Iars (Isoleucyl-tRNA synthetase, cytoplasmic) in Mus musculus

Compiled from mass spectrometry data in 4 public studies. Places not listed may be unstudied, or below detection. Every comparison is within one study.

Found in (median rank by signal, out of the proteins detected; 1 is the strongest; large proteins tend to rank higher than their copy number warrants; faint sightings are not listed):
  cortical astrocytes: no. 820 of 1200 (1 study)
  Hepa 1-6 cells: no. 2600 of 4500 (1 study)

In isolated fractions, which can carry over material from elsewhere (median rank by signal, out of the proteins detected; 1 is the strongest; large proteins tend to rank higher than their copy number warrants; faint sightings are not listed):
  brain microvessels, microvascular fragments: no. 2300 of 9100 (1 study)

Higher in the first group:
  allograft tumors of mouse melanoma cells grown in C57BL/6 mice; Ndufs4 knockout vs non-targeting control: 1.4-fold (n=4)